== RALGDS, Ral guanine nucleotide dissociation stimulator in Homo sapiens ==

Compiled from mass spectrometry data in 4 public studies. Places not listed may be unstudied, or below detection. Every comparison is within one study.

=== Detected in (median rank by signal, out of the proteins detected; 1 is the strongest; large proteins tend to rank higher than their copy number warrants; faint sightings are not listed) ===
- Huh7 cells	#4600 of 7400 (1 study)
- MV4-11 cells	#4800 of 7400 (1 study)

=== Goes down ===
- compound T (48 h) vs DMSO [human LNCaP cells]: 2.3x (n=3)

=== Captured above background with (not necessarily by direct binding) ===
- wild-type KRAS PhastID pull-down vs no-bait control [PhastID proximity-labeling streptavidin pull-downs from human A549 cells]: quantified only in KRAS WT bait (n=3)
- KRAS G12C PhastID pull-down vs no-bait control [PhastID proximity-labeling streptavidin pull-downs from human A549 cells]: quantified only in KRAS G12C bait (n=3)
- KRAS G12D PhastID pull-down vs no-bait control [PhastID proximity-labeling streptavidin pull-downs from human A549 cells]: quantified only in KRAS G12D bait (n=3)
- KRAS G12V PhastID pull-down vs no-bait control [PhastID proximity-labeling streptavidin pull-downs from human A549 cells]: quantified only in KRAS G12V bait (n=3)